# Rnf126 (E3 ubiquitin-protein ligase RNF126) in Mus musculus

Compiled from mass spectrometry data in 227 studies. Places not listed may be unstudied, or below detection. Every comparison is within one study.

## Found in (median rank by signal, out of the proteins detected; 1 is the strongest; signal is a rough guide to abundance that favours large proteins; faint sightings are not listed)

- pancreatic cancer cells  no. 930 of 7100 (1 study)
- RAW264.7 cells  no. 1400 of 5300 (3 studies, 920 to 2800)
- mast cells  no. 1600 of 6600 (1 study)
- sperm  no. 1300 of 3800 (2 studies, 1300 to 1400)
- visceral adipose tissue  no. 2000 of 8700 (1 study)
- mammary tumor cells  no. 1200 of 2700 (1 study)
- subcutaneous adipose tissue  no. 2300 of 8700 (1 study)
- γδT17 cells  no. 2000 of 6100 (1 study)
- ovary  no. 2300 of 7900 (1 study)
- IMG microglial cells  no. 2500 of 7700 (2 studies, 2200 to 2800)
- renal proximal tubule cells  no. 1300 of 2000 (1 study)
- embryonic cerebral cortex  no. 2300 of 6200 (2 studies, 1200 to 3300)
- cytotoxic T cells  no. 2400 of 6600 (5 studies, 2200 to 2800)
- spinal cord stem cell cultures  no. 2600 of 7700 (1 study)
- MII oocytes  no. 2200 of 5200 (2 studies, 1900 to 2400)
- femur  no. 2400 of 6200 (1 study)
- hepatoma cells  no. 2800 of 8600 (1 study)
- round spermatids  no. 2400 of 6100 (2 studies, 1100 to 3700)
- bone marrow inflammatory monocytes  no. 2600 of 6700 (1 study)
- late 1-cell embryo  no. 2300 of 5200 (2 studies, 1700 to 2900)
- pancreatic cancer organoids  no. 2300 of 5100 (1 study)
- C2C12 cells  no. 2800 of 7200 (1 study)
- T cells  no. 2700 of 6800 (2 studies, 1700 to 3700)
- muscle stem cells  no. 2700 of 6900 (1 study)
- colon  no. 3200 of 9400 (2 studies, 2900 to 3500)
- pelvis  no. 2700 of 6100 (1 study)
- embryonic fibroblasts  no. 2800 of 6900 (10 studies, middle half 2300 to 3600)
- thymus  no. 2600 of 5800 (2 studies, 2400 to 2800)
- striatum  no. 2800 of 6500 (3 studies, 2100 to 5800)
- hippocampus  no. 2700 of 5800 (15 studies, middle half 2300 to 3300)
- activated CD4+ T cells  no. 2400 of 4600 (2 studies, 2300 to 2600)
- pancreatic islets  no. 3000 of 7200 (4 studies, 2100 to 3400)
- C2C12 myotubes  no. 2600 of 5400 (2 studies, 2300 to 3000)
- cerebral cortex  no. 3000 of 6900 (6 studies, 1300 to 4900)
- forearm bone  no. 3000 of 6400 (1 study)
- cortical neurons  no. 2900 of 6200 (4 studies, 2100 to 4500)
- hypothalamus  no. 3100 of 6700 (4 studies, 2800 to 4000)
- brown adipose tissue  no. 2900 of 6000 (3 studies, 2000 to 3200)
- hepatocytes  no. 2900 of 5900 (2 studies, 1000 to 4700)
- mIMCD-3 cells  no. 2600 of 4700 (1 study)
- intestine  no. 3300 of 7800 (2 studies, 2600 to 4100)
- testis  no. 3000 of 6200 (6 studies, 2100 to 3900)
- activated splenocytes  no. 2700 of 5000 (1 study)
- retina  no. 3000 of 6100 (2 studies, 2800 to 3100)
- pancreatic epithelial cells  no. 2800 of 5400 (1 study)
- lung  no. 3800 of 9100 (2 studies, 3400 to 4100)
- hippocampal neurons  no. 3400 of 7300 (2 studies, 3100 to 3600)
- microglia  no. 3200 of 6300 (3 studies, 2900 to 4500)
- cerebellum  no. 3300 of 6600 (5 studies, 2900 to 3500)
- embryonic stem cells  no. 3000 of 5300 (15 studies, middle half 2400 to 3700)
- splenic red pulp macrophages  no. 3300 of 6400 (1 study)
- CD4+ T cells  no. 3300 of 6600 (6 studies, 2700 to 4300)
- marginal zone B cells  no. 2900 of 4900 (1 study)
- lung fibroblasts  no. 3500 of 7100 (1 study)
- splenic marginal zone B cells  no. 2900 of 4900 (1 study)
- primary myoblasts  no. 3200 of 6000 (1 study)
- cortico-hippocampal neurons  no. 2600 of 4000 (1 study)
- blood progenitor cells  no. 3800 of 8300 (1 study)
- gonadal white adipocytes  no. 3600 of 7600 (1 study)
- NSC-34 cells  no. 3300 of 6300 (1 study)
- immortalized bone marrow-derived macrophages  no. 3200 of 5700 (2 studies, 3100 to 3200)
- small intestine  no. 3500 of 6900 (1 study)
- nucleus accumbens  no. 3100 of 5400 (1 study)
- skeletal muscle  no. 3400 of 6500 (3 studies, 1800 to 4000)
- podocytes  no. 3600 of 7400 (1 study)
- Ba/F3 cells  no. 3100 of 5300 (2 studies, 3000 to 3100)
- CD8+ T cells  no. 3600 of 7100 (7 studies, 2600 to 5300)
- BV-2 cells  no. 3600 of 7100 (2 studies, 3500 to 3800)
- neuroblastoma tumor  no. 3900 of 8200 (2 studies, 3500 to 4400)
- BMA3.1A7 cells  no. 3300 of 5500 (1 study)
- hematopoietic progenitor cells  no. 3600 of 6600 (1 study)
- kidney glomerulus  no. 4100 of 8800 (1 study)
- glomerulus  no. 3800 of 7400 (2 studies, 2600 to 5000)
- cultured hippocampal neurons  no. 2900 of 4400 (1 study)
- MutuDC cells  no. 3600 of 6400 (1 study)
- liver  no. 3600 of 6700 (14 studies, middle half 3100 to 3900)
- brain  no. 3500 of 5900 (17 studies, middle half 2500 to 4200)
- preCFU-E bone marrow progenitors  no. 3000 of 4400 (1 study)
- Neuro-2a cells  no. 3300 of 5200 (2 studies, 2000 to 4600)
- sciatic nerve  no. 3800 of 6700 (4 studies, 2600 to 4100)
- retinal progenitor cells  no. 3300 of 4700 (1 study)
- astrocytes  no. 3600 of 5500 (1 study)
- anterior presomitic mesoderm  no. 4200 of 7500 (1 study)
- dorsal root ganglion  no. 4600 of 8800 (2 studies, 4100 to 5000)
- N9 microglia  no. 3900 of 6300 (1 study)
- spleen  no. 4600 of 8500 (4 studies, 3600 to 5300)
- spermatocytes  no. 4200 of 7000 (1 study)
- posterior presomitic mesoderm  no. 4300 of 7400 (1 study)
- gastruloids  no. 3700 of 5500 (1 study)
- J774A.1 cells  no. 3900 of 5900 (1 study)
- bone marrow-derived macrophages  no. 4000 of 6400 (2 studies, 3800 to 4300)
- AML cells  no. 3800 of 5600 (1 study)
- NIH-3T3 cells  no. 3800 of 5700 (3 studies, 2700 to 3900)
- E0771 cells  no. 3900 of 6000 (1 study)
- head  no. 4000 of 5800 (1 study)
- activated B cells  no. 4600 of 7800 (2 studies, 4300 to 4900)
- pluripotent stem cells  no. 4400 of 7000 (1 study)
- lymph node T cells  no. 4400 of 7000 (1 study)
- thalamus  no. 5000 of 8800 (1 study)
- kidney  no. 4800 of 7900 (3 studies, 4300 to 5400)
- ML-1 cells  no. 4600 of 7000 (1 study)
- Th2 cells  no. 4700 of 7200 (2 studies, 4500 to 4900)
- peritoneal macrophages  no. 4600 of 6800 (1 study)
- kidney tubules  no. 4500 of 6600 (1 study)
- somites  no. 4900 of 7500 (1 study)
- intestinal epithelial cells  no. 5000 of 7300 (1 study)
- pancreas  no. 5300 of 7900 (1 study)
- fibroblasts  no. 5400 of 7900 (1 study)
- colon epithelial cells  no. 5300 of 7700 (1 study)

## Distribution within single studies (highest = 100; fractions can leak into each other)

- late 2-cell embryo 100, late 1-cell embryo 87, MII oocytes 72, 4-cell embryo 66, down to blastocyst 35
- BV-2 cells 100, microglia 33, cultured microglia 30
- fractions of neural stem cells: cytosol 100, whole 77, nucleus 21

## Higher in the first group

- primary B cells from mouse lymph nodes | activated vs naive | 3.3× (n=3)
- CD19+ B cells sorted from lymph nodes of adult C57BL/6 mice | LPS and IL-4 (24 h) vs naive | 2.1× (n=3)
- splenic CD23+ B cells from mice, purified and stimulated in vitro | TLR9 ligand added vs none, in wild-type B cells stimulated with anti-IgM and anti-CD40 | 1.5× (n=4)
- splenic CD23+ B cells from mice, purified and stimulated in vitro | TLR9 ligand added vs none, in Rock1 knockout B cells stimulated with anti-IgM and anti-CD40 | 1.5× (n=4)
- B cells purified from lymph nodes of adult C57BL/6 mice | anti-CD40 (40 h) vs naive | 1.9× (n=3)
- B cells purified from lymph nodes of adult C57BL/6 mice | anti-CD40 + IL-4 (40 h) vs naive | 2.1× (n=3)
- B cells purified from lymph nodes of adult C57BL/6 mice | anti-IgM (40 h) vs naive | 2.3× (n=3)
- B cells purified from lymph nodes of adult C57BL/6 mice | anti-IgM + anti-CD40 (40 h) vs naive | 2.8× (n=3); this study has 2 more such comparisons
- immortalized bone-marrow-derived macrophages from mice | Pam3CSK4 priming then transfected Kdo2-lipid A vs untreated | 1.7× (n=3)
- intestinal epithelial cells isolated from the colon of mice | wild-type Citrobacter rodentium infection vs uninfected | 1.5× (n=2)
- cytoplasmic fraction of livers from 3-month-old C57BL/6 mice | hepatocyte-specific Atg7 knockout vs control | 2.7×
- cytoplasmic fraction of livers from 3-month-old C57BL/6 mice | hepatocyte Atg7 knockout with p62 S351A vs control | 2.3×
- mouse MBEC4 brain microvascular endothelial cells | low arginine vs normal arginine medium, both with GCN2iB | 1.5× (n=3)
- mouse NIH-3T3 fibroblasts | valinomycin with oleic acid vs valinomycin alone | quantified only in Valinomycin + oleic acid (n=3)

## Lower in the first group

- immortalized mouse embryonic fibroblasts | Lonp1 siRNA knockdown (48 h) vs non-targeting siRNA | quantified only in control (n=3)
- immortalized mouse embryonic fibroblasts | Clpp knockout plus Lonp1 knockdown vs control | quantified only in control (n=3)
- Lin-negative leukemia stem cells sorted from spleens of leukemic mice | Slc6a6 (TauT) knockout vs wild type | 1.6× (n=5)
- cytoplasmic fraction of livers from 3-month-old C57BL/6 mice | p62 T352A knock-in vs p62 wild type, both with hepatocyte Atg7 knockout | 2×
- quiescent primary lung fibroblasts from mice, grown to confluence in culture | 32 °C vs 37 °C, both in 350 mOsm/l medium | 1.4× (n=2)
- primary hepatocytes isolated from liver of adult male C57BL/6NTac mice and 2D-cultured vs liver of adult male C57BL/6NTac mice | 24 h 2D culture of primary hepatocytes vs whole liver | 1.8× (n=8)
- sorted male germ cells from mouse testis | zygotene vs leptotene spermatocytes | quantified only in Leptotene (n=3)
- testes of adult mice | Mov10l1 conditional knockout vs littermate control | 2.2× (n=5)

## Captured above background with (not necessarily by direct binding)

- affinity pull-downs from cultured mouse cells | wild-type bait pull-down vs control pull-down | 2.2× (n=3)
- affinity pull-downs from cultured mouse cells | TUBA4A pull-down vs GFP alone | 8.5× (n=8)
- anti-FLAG pull-downs from Eif4a2-knockout mouse embryonic stem cells | FLAG-Eif4a2 PTC pull-down vs empty FLAG vector | quantified only in Eif4a2 PTC (n=3)

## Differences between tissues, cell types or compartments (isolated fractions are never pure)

- Mus musculus | brain capillary fraction vs whole brain lysate | quantified only in whole brain (n=4)
- Mus musculus | cTECs vs mTECs | 1.6× higher (n=3)
- Mus musculus nuclear extract | kidney vs liver, ZT4 | 2.7× higher (n=3)
- mouse neural stem cells | nucleus vs whole cell input | 3.8× lower (n=4)
- mouse neural stem cells | nucleus vs cytosol | 4.9× lower (n=4)

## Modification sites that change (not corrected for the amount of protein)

- S118 phosphorylation (Q91YL2): cortex of 4-6 week-old mice | TrkC D240A;D242A knock-in vs wild type | 1.5× higher (n=4)